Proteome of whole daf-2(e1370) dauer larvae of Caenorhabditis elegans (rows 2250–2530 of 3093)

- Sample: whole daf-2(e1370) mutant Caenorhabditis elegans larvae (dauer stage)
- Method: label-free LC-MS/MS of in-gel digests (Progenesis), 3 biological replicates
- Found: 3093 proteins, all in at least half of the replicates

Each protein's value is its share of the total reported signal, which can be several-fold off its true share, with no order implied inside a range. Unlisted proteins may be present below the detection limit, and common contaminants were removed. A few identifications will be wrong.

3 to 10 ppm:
5N226 (Putative low density lipoprotein receptor associated protein (37.4 kD)) [G5EF26]; aakg-2 (AMP-Activated protein Kinase Gamma subunit) [O02168]; acdh-13 (Acyl CoA DeHydrogenase) [H2KYN3]; acdh-4 (Acyl CoA DeHydrogenase) [A0A0K3AQR2]; adr-2 (Double-stranded RNA-specific adenosine deaminase adr-2) [Q22618]; algn-2 (Asparagine Linked Glycosylation (ALG) homolog, Nematode) [Q19265]; aly-1 (Ref/ALY RNA export adaptor family) [Q17561]; aman-2 (Alpha-mannosidase) [Q2PJ74]; anat-1 (AANAT (Arylalkylamine N-AcetylTransferase) homolog) [G4S185].
apm-1 (AdaPtin, Mu/medium chain (Clathrin associated complex)) [O01755]; aps-1 (AdaPtin, Small chain (Clathrin associated complex)) [O16369]; aqp-7 (AQuaPorin or aquaglyceroporin related) [Q21473]; arl-3 (ADP-ribosylation factor-like protein 3) [O45379]; arrd-14 (ARRestin Domain protein) [O17983]; atat-2 (Alpha-tubulin N-acetyltransferase 2) [Q23192]; atgp-2 (Amino acid Transporter GlycoProtein subunit) [G1K108]; B0379.1 (Uncharacterized protein) [Q9XU45]; B0491.7 (Diphthine synthase) [Q17514].
B0564.2 (Fe2OG dioxygenase domain-containing protein) [Q17527]; B0564.7 (RAP domain-containing protein) [Q17532]; baf-1 (Barrier-to-autointegration factor 1) [Q03565]; BE0003N10.1 (polyribonucleotide nucleotidyltransferase) [Q965N3]; brp-1 (Bypass of Response to Pheromone in yeast) [I2HAF5]; C14B9.8 (Probable phosphorylase b kinase regulatory subunit alpha) [P34335]; C24G6.8 (Probable peptidyl-tRNA hydrolase 2) [O76387]; C27F2.10 (PCI domain-containing protein 2 homolog) [Q95QU0]; C27F2.4 (Methyltransferase BUD23) [Q18257].
C29F5.8 (DOMON domain-containing protein) [Q45EL1]; C29G2.6 (Uncharacterized protein C29G2.6) [O16887]; C34C6.4 (Glucose-methanol-choline oxidoreductase N-terminal domain-containing protein) [Q18429]; C43H6.3 (ANK_REP_REGION domain-containing protein) [Q18587]; C44H4.4 (Chorein N-terminal domain-containing protein) [G5EE16]; C46C2.2 (Major facilitator superfamily (MFS) profile domain-containing protein) [Q18655]; C46G7.2 (Uncharacterized protein) [O02141]; cab-1 (Protein cab-1) [Q93249]; cbp-1 (Protein cbp-1) [P34545].
ccf-1 (CCR4-NOT transcription complex subunit 7) [Q17345]; cdk-7 (Cyclin-dependent kinase 7) [G5EFV5]; CELE_D1054.3 (SGS domain-containing protein) [Q18949]; CELE_D2013.6 (GRAM domain-containing protein) [Q18966]; CELE_E01A2.5 (Diphthine--ammonia ligase) [Q966L4]; CELE_E04F6.4 (PLD phosphodiesterase domain-containing protein) [Q19056]; CELE_F08B12.4 (Secreted protein) [H9G2R0]; CELE_F09E5.11 (Transmembrane protein 199) [Q19259]; CELE_F11C1.5 (ATPase dynein-related AAA domain-containing protein) [S6EZK7].
CELE_F17A9.4 (NADH:flavin oxidoreductase/NADH oxidase N-terminal domain-containing protein) [O16214]; CELE_F20D6.5 (CHK kinase-like domain-containing protein) [Q19647]; CELE_F25E2.2 (Abnormal cell migration protein 18-like fibronectin type I domain-containing protein) [G4SF79]; CELE_F25E2.3 (Acyl-CoA thioesterase II) [Q19781]; CELE_F25G6.9 (Signal recognition particle 14 kDa protein) [O16928]; CELE_F26E4.2 (Tnp_DDE_dom domain-containing protein) [O18686]; CELE_F29C6.1 (TCTP domain-containing protein) [G5ECA2]; CELE_F35F10.1 (PAW domain-containing protein) [Q9GYT3]; CELE_F39H12.3 (RIIa domain-containing protein) [Q20199].
CELE_F40G12.5 (T20D4.11-like domain-containing protein) [Q20246]; CELE_F40G9.17 (26S proteasome non-ATPase regulatory subunit 10) [C0Z1Y9]; CELE_F42C5.3 (Protein containing ALS2cr12 (ALS2CR12) signature) [V6CLW1]; CELE_F42G10.1 (Peptidase_M13 domain-containing protein) [Q09393]; CELE_F46C5.9 (WD_REPEATS_REGION domain-containing protein) [G5EFD7]; CELE_F53H1.1 (RNA helicase) [Q965K2]; CELE_F54G2.1 (Uncharacterized protein) [G4RXT9]; CELE_F55D12.2 (CRAL-TRIO domain-containing protein) [C1P648]; CELE_F56B3.11 (Mitochondrial import inner membrane translocase subunit Tim21) [Q9TXR7].
CELE_F56C9.10 (BCAS3 WD40 domain-containing protein) [H2KY88]; CELE_F57C2.5 (Strictosidine synthase conserved region domain-containing protein) [A0A0K3ARL4]; CELE_F57F5.1 (Peptidase C1A papain C-terminal domain-containing protein) [Q20950]; CELE_F58B4.5 (CHK kinase-like domain-containing protein) [Q20974]; CELE_K01A11.2 (protein-histidine N-methyltransferase) [Q21069]; CELE_K01A2.5 (AB hydrolase-1 domain-containing protein) [Q9TZ58]; CELE_K11H12.8 (Growth hormone-inducible transmembrane protein) [P91373]; CELE_M01E11.2 (Beta-catenin-like protein 1 N-terminal domain-containing protein) [P91401]; CELE_M04C9.3 (Pyroglutamyl-peptidase 1) [B3WFY7].
CELE_M28.8 (Protein tweety homolog) [Q21574]; CELE_R102.4 (Aromatic amino acid beta-eliminating lyase/threonine aldolase domain-containing protein) [C6KRK8]; CELE_R12C12.9 (Lysosomal cobalamin transporter) [H2L0B6]; CELE_T01G1.2 (Transmembrane protein) [O45723]; CELE_T12G3.4 (Strictosidine synthase conserved region domain-containing protein) [Q22437]; CELE_T14B4.2 (28S ribosomal protein S18c, mitochondrial) [Q22483]; CELE_T20D4.7 (Thioredoxin domain-containing protein) [P91468]; CELE_T21H3.1 (Fungal lipase-type domain-containing protein) [H2KZV5]; CELE_T25G3.3 (60S ribosomal export protein NMD3) [Q22792].
CELE_W04C9.4 (Uncharacterized protein) [Q9TZE4]; CELE_Y32F6B.1 (Solute carrier organic anion transporter family member) [O62421]; CELE_Y39B6A.3 (Iron-sulfur cluster assembly 1 homolog, mitochondrial) [A5HWB2]; CELE_Y47D9A.1 (Nucleotidyl transferase domain-containing protein) [Q9N4V3]; CELE_Y47G6A.18 (Golgi phosphoprotein 3 homolog sauron) [Q9N3S8]; CELE_Y48E1B.3 (Prenyltransferase alpha-alpha toroid domain-containing protein) [B7WNB0]; CELE_Y48G10A.3 (Protein NDRG3) [Q9U283]; CELE_Y71H2AM.1 (N(6)-L-threonylcarbamoyladenine synthase) [Q9BL28]; CELE_Y71H2B.5 (Aminotran_5 domain-containing protein) [Q9N4F1].
CELE_Y76B12C.3 (Selenoprotein F) [Q9N4C6]; CELE_Y80D3A.9 (DUF833-domain-containing protein) [Q9U1Q8]; CELE_Y92H12A.5 (tRNA (32-2'-O)-methyltransferase regulator THADA) [Q2AAB7]; CELE_Y97E10AL.3 (N-alpha-acetyltransferase 20) [Q965S3]; CELE_ZK1058.9 (Uncharacterized protein) [C9IY21]; CELE_ZK418.5 (BOS complex subunit TMEM147) [Q23483]; CELE_ZK470.2 (Growth-regulating factor) [H2KZP7]; CELE_ZK484.3 (Histone H1) [O44895]; CELE_ZK792.5 (Nucleolar protein 9) [Q23591].
CELE_ZK858.6 (Transmembrane 9 superfamily member) [B3WFW5]; cey-3 (C. Elegans Y-box) [P91398]; cfim-2 (Cleavage Factor IM (CFIm) homolog) [C1P629]; cni-1 (Protein cornichon homolog 1) [Q22361]; cogc-2 (Conserved oligomeric Golgi complex subunit 2) [Q21444]; cogc-4 (Conserved oligomeric Golgi complex subunit 4) [Q95XZ0]; cogc-8 (Conserved oligomeric Golgi complex subunit 8) [O44502]; col-166 (COLlagen) [Q86FL7]; col-93 (COLlagen) [Q9U348].
coq-4 (Ubiquinone biosynthesis protein coq-4, mitochondrial) [P91428]; cpr-4 (Cathepsin B-like cysteine proteinase 4) [P43508]; cpx-1 (Putative complexin-1) [Q9GUM7]; csn-6 (COP-9 SigNalosome subunit) [C5VUK2]; csr-1 (Chromosome-Segregation and RNAi deficient) [H2KZD5]; cth-2 (Putative cystathionine gamma-lyase 2) [P55216]; ctr-9 (RNA polymerase-associated protein CTR9) [Q03560]; ctsa-3.1 (Serine carboxypeptidase ctsa-3.1) [P52716]; cyn-11 (Peptidyl-prolyl cis-trans isomerase 11) [P52018].
cyn-13 (Peptidyl-prolyl cis-trans isomerase E) [Q9U2S6]; czw-1 (Centromere/kinetochore protein zw10 homolog) [Q19642]; daf-25 (Dauer abnormal formation protein 25) [Q9N3Q8]; daf-31 (N-alpha-acetyltransferase daf-31) [O61219]; dcp-66 (Transcription factor dcp-66) [G5ED89]; dct-6 (Protein dct-6) [Q09313]; dhcr-24 (Delta(24)-sterol reductase homolog dhcr-24) [O17397]; dhs-1 (DeHydrogenases, Short chain) [P91013]; dhs-20 (DeHydrogenases, Short chain) [Q20012].
dnj-2 (DnaJ homolog dnj-2) [Q17433]; dnj-21 (Mitochondrial import inner membrane translocase subunit TIM14) [P91454]; dnj-30 (DNaJ domain (Prokaryotic heat shock protein)) [Q95Y44]; droe-4 (Dietary restriction over expressed) [Q9XUW9]; dyrb-1 (DYnein light chain (RoadBlock type)) [Q22752]; egl-8 (Phosphoinositide phospholipase C) [A0A0K3ARQ7]; ehbp-1 (EH (Eps-15-homology) domain Binding Protein family) [G5ECW3]; elo-5 (Long chain fatty acid elongase 5) [Q20300]; emb-9 (Collagen alpha-1(IV) chain) [P17139].
emc-3 (EMC Endoplasmic Membrane protein Complex (Yeast EMC) homolog) [Q9U1X6]; ent-1 (Equilibrative Nucleoside Transporter) [G5EDJ3]; epg-3 (Ectopic P granules protein 3) [Q9XWU8]; eppl-1 (Ethanolamine-phosphate phospho-lyase homolog 1) [P91408]; erd-2.1 (ER lumen protein-retaining receptor erd-2.1) [P48583]; exoc-7 (EXOCyst component) [P91149]; exos-2 (Exosome complex component RRP4 homolog) [Q95XD0]; exos-4.1 (Putative exosome complex component RRP41) [Q17533]; F22B5.10 (Calcium load-activated calcium channel homolog) [Q19714].
F46B6.12 (UPF0587 protein F46B6.12) [Q9BI88]; fbxa-9 (F-box A protein) [Q95XL4]; frh-1 (Frataxin, mitochondrial) [Q9TY03]; fzo-1 (Transmembrane GTPase fzo-1) [Q23424]; gln-1 (GLutamiNe synthetase (Glutamate-ammonia ligase)) [Q95YD1]; gop-2 (GPN-loop GTPase 1) [P46577]; got-2.1 (Aspartate aminotransferase) [O01804]; grl-25 (GRound-Like (Grd related)) [G5EDQ6]; grld-1 (Glutamate Receptor Level Decreased) [H2KYB8].
gst-11 (Glutathione S-Transferase) [Q21945]; gst-23 (Glutathione S-Transferase) [P91505]; gst-35 (Glutathione S-Transferase) [Q8T7Z3]; hap-1 (Inosine triphosphate pyrophosphatase) [Q9GYG4]; hex-2 (HEXosaminidase) [G5EFL1]; hmg-4 (FACT complex subunit SSRP1-A) [P41848]; hpo-27 (Maestro heat-like repeat-containing protein family member 1 homolog) [K8ERU3]; hpo-31 (CCA tRNA nucleotidyltransferase 1, mitochondrial) [Q93795]; hrpf-1 (HnRNP F homolog) [Q9BIB7].
hsp-12.1 (Heat Shock Protein) [G5EE65]; hsp-16.1 (Heat shock protein Hsp-16.1/Hsp-16.11) [P34696]; hsp-17 (Heat Shock Protein) [Q7JP52]; hum-1 (Heavy chain, Unconventional Myosin) [Q19901]; hum-9 (Heavy chain, Unconventional Myosin) [Q9XWR0]; hyl-2 (Ceramide synthase hyl-2) [Q7Z139]; icln-1 (ICLN (ICLn) ion channel homolog) [G5EFZ5]; ife-4 (Eukaryotic translation initiation factor 4E-4) [Q22888]; imb-2 (IMportin Beta family) [A0A131MBF9].
inx-12 (Innexin-12) [O01634]; inx-13 (Innexin) [O44887]; ipla-3 (Intracelllar PhosphoLipase A family) [G5EBV1]; isw-1 (Chromatin-remodeling complex ATPase chain isw-1) [P41877]; klp-12 (Kinesin-like protein klp-12) [G5EGS3]; let-268 (Multifunctional procollagen lysine hydroxylase and glycosyltransferase) [Q20679]; let-526 (ARID domain-containing protein) [X5M5M2]; lin-33 (Ras-associating domain-containing protein) [Q9TYQ5]; madd-3 (Probable dual specificity protein kinase madd-3) [G5EDB2].
mcm-7 (DNA helicase) [O16297]; mek-1 (Dual specificity mitogen-activated protein kinase kinase mek-1) [Q21307]; mep-1 (MOG interacting and ectopic P-granules protein 1) [Q21502]; mogs-1 (Mannosyl-oligosaccharide glucosidase) [Q19426]; mrck-1 (Non-specific serine/threonine protein kinase) [A0A0K3AUZ7]; mrp-4 (Multidrug resistance-associated protein 1) [G5EFP3]; mrp-5 (Multidrug resistance-associated protein 5) [G5EE72]; mrpl-1 (Mitochondrial Ribosomal Protein, Large) [Q7KPW7]; mrpl-13 (Mitochondrial Ribosomal Protein, Large) [Q95QL2].
mrpl-2 (Mitochondrial Ribosomal Protein, Large) [O45110]; mrpl-24 (Large ribosomal subunit protein uL24m) [P91353]; mrpl-37 (Mitochondrial Ribosomal Protein, Large) [O18199]; mrpl-50 (Mitochondrial Ribosomal Protein, Large) [Q22623]; mrpl-9 (Mitochondrial Ribosomal Protein, Large) [Q95X39]; mrps-22 (Mitochondrial Ribosomal Protein, Small) [Q9U3Q0]; mrps-33 (Mitochondrial Ribosomal Protein, Small) [Q19685]; mrrf-1 (Ribosome-recycling factor, mitochondrial) [P91478]; mvb-12 (MVB (Yeast MultiVesicular Body sorting factor) related) [Q17687].
nasp-1 (Protein NASP homolog 1) [Q17886]; nduo-3 (NADH-ubiquinone oxidoreductase chain 3) [P24895]; ngp-1 (Nuclear/nucleolar GTP-binding Protein family) [Q9U365]; noah-1 (NOmpA Homolog (Drosophila nompA: no mechanoreceptor potential A)) [H2KZ73]; nog-1 (Nucleolar GTP-binding protein 1) [O44411]; npp-14 (Nuclear pore complex protein 14) [Q17602]; npp-7 (Nuclear Pore complex Protein) [P91457]; nsy-1 (Neuronal SYmmetry) [A0A0K3ATZ5]; ntl-3 (NOT-Like (Yeast CCR4/NOT complex component)) [G5EFX8].
obr-4 (Oxysterol-binding protein) [O01686]; oga-1 (O-GlcNAc selective N-Acetyl-beta-D-glucosaminidase (O-GlcNAcase)) [Q1WBU8]; pat-12 (Protein pat-12) [Q95QA6]; patr-1 (Protein PAT1 homolog 1) [Q20374]; pcp-5 (Prolyl carboxy peptidase like protein 5) [P34676]; pde-4 (Probable 3',5'-cyclic-AMP phosphodiesterase pde-4) [Q22000]; pgam-5 (Serine/threonine-protein phosphatase Pgam5, mitochondrial) [Q09422]; pinn-4 (ParvulIN of Nematode) [Q9NAF9]; png-1 (Peptide-N(4)-(N-acetyl-beta-glucosaminyl)asparagine amidase) [Q9TW67].
ppat-1 (Amidophosphoribosyltransferase) [Q22134]; ppfr-2 (Protein Phosphatase Four Regulatory subunit) [P91198]; pqn-52 (Prion-like-(Q/N-rich)-domain-bearing protein) [H2L044]; prmt-3 (PRotein arginine MethylTransferase) [O02325]; prx-14 (PeRoXisome assembly factor) [Q93930]; prx-3 (PeRoXisome assembly factor) [Q18028]; rae-1 (mRNA export factor rae-1) [Q93454]; ragc-1 (RAs-related GTP binding protein C homolog) [G5EGB3]; rnp-1 (RNA-binding protein rnp-1) [Q10667].
rnr-1 (Ribonucleoside-diphosphate reductase large subunit) [Q03604]; rod-1 (Kinetochore-associated protein rod-1) [Q20849]; rpac-19 (Probable DNA-directed RNA polymerases I and III subunit RPAC2) [P34476]; rpb-7 (RNA Polymerase II (B) subunit) [Q9N3C9]; rsp-8 (SR Protein (Splicing factor)) [Q9XTZ2]; sahd-1 (Deoxynucleoside triphosphate triphosphohydrolase sahd-1) [Q09374]; sars-2 (Seryl Amino-acyl tRNA Synthetase) [G5EF77]; sec-16A.1 (Protein transport protein sec-16A.1) [P34643]; sec-3 (Exocyst complex component 1) [Q20678].
sec-5 (Exocyst complex component 2) [Q22706]; sel-1 (S5 DRBM domain-containing protein) [G5EFG0]; set-18 (Histone-lysine N-methyltransferase set-18) [Q8I4F7]; sfxn-1.5 (Sideroflexin) [Q22161]; smr-1 (SMN (Survival of Motor Neuron protein) Related) [Q95Y51]; sng-1 (Synaptogyrin homolog 1) [O76735]; snt-1 (SyNapTotagmin) [Q95QH7]; sod-4 (Superoxide dismutase) [G5ECR5]; spk-1 (Serine/threonine-protein kinase spk-1) [Q03563].
spr-2 (Suppressor of PResenilin defect) [Q7JMA9]; sptl-1 (Serine palmitoyltransferase 1) [P91079]; stim-1 (Stromal interaction molecule 1) [G5EF60]; suf-1 (SUppressor-of-Forked (Drosophila) homolog) [Q19866]; sup-36 (SUPpressor) [Q94207]; T01G9.2 (PHAF1 protein T01G9.2) [P34692]; T19C3.4 (Uncharacterized protein T19C3.4) [Q10010]; tag-123 (Transmembrane 9 superfamily member) [O17388]; tin-10 (Mitochondrial import inner membrane translocase subunit Tim10) [Q9Y0V6].
trm-1 (tRNA (guanine(26)-N(2))-dimethyltransferase) [Q23270]; trpp-6 (TRansport Protein Particle) [Q9XU81]; trr-1 (Transcription-associated protein 1) [G5EEV2]; trxr-1 (ThioRedoXin Reductase) [V6CLN2]; ttr-27 (TransThyretin-Related family domain) [Q22032]; ttr-32 (TransThyretin-Related family domain) [Q95Y92]; ttr-7 (TransThyretin-Related family domain) [Q7YZH4]; tyms-1 (Thymidylate synthase) [Q9N588]; ubh-2 (Ubiquitin carboxyl-terminal hydrolase) [Q8MNY0].
ucr-2.3 (Ubiquinol-Cytochrome c oxidoReductase complex) [Q9TZ33]; ugt-25 (UDP-glucuronosyltransferase) [P91039]; ugt-33 (UDP-GlucuronosylTransferase) [Q18470]; ugt-49 (UDP-glucuronosyltransferase) [Q17399]; unc-1 (Stomatin-like protein UNC-1) [G5ED08]; unc-23 (BAG domain-containing protein) [Q5TKA9]; unc-33 (Protein unc-33) [Q01630]; unc-85 (Probable histone chaperone asf-1) [Q19326]; vps-20 (Related to yeast Vacuolar Protein Sorting factor) [Q9BL60].
vps-22 (Related to yeast Vacuolar Protein Sorting factor) [Q18258]; vps-28 (Vacuolar protein sorting-associated protein 28 homolog) [Q9NA26]; W03G11.3 (Putative alpha-L-fucosidase) [P49713]; xrn-1 (5'-3' exoribonuclease 1) [Q9BHK7]; Y106G6E.4 (Probable 5-formyltetrahydrofolate cyclo-ligase) [Q9XWE6]; Y48A6B.9 (Enoyl-[acyl-carrier-protein] reductase, mitochondrial) [Q9XXC8]; ymel-1 (ATP-dependent zinc metalloprotease YME1 homolog) [P54813]; ZC373.5 (Probable methylthioribulose-1-phosphate dehydratase) [Q23261]; zig-9 (2 (Zwei) IG domain protein) [Q95Y79].
ZK1128.1 (Protein arginine methyltransferase NDUFAF7 homolog, mitochondrial) [Q09644]; zmp-3 (Matrix metalloproteinase-C) [G5EBU3].